ydjE Uncharacterized sugar kinase YdjE in Bacillus subtilis

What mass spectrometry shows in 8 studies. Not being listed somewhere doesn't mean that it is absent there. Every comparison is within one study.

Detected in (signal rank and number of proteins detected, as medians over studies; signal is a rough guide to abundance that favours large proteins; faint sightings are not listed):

pellicle biofilm	rank 360 of 2500 (1 study)
cultured cells	rank 700 of 1700 (6 studies, 220 to 1100)

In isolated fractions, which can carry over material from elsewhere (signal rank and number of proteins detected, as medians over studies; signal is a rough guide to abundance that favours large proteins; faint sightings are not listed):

cultured cells, cytosol	rank 280 of 1100 (1 study)
cultured cells, soluble fraction	rank 460 of 1700 (1 study)

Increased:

Bacillus subtilis 168 cells grown in LB; transition phase vs late exponential phase, wild type: 2.2× (n=4)

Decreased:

Bacillus subtilis 168 cells grown in LB; ymcA deletion vs wild type, late exponential phase: 1.7× (n=4)
pellicle biofilm of Bacillus subtilis NCIB 3610; 32 h vs 8 h of biofilm growth: 1.7× (n=3)